U3 small nucleolar RNA-associated protein 6 (utp6) in Schizosaccharomyces pombe [O60188]

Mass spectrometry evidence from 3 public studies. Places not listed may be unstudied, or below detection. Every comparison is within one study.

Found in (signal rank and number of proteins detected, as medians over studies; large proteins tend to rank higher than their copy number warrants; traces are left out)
- cultured cells	#1700 of 3000 (2 studies, 1500 to 1900)

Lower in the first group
- phosphate-free medium for 4 h vs before starvation, in Schizosaccharomyces pombe whole-cell lysates: 1.5x
- phosphate-free medium for 8 h vs before starvation, in Schizosaccharomyces pombe whole-cell lysates: 2x
- phosphate-free medium for 12 h vs before starvation, in Schizosaccharomyces pombe whole-cell lysates: 2.2x
- phosphate-free medium for 24 h vs before starvation, in Schizosaccharomyces pombe whole-cell lysates: 2.4x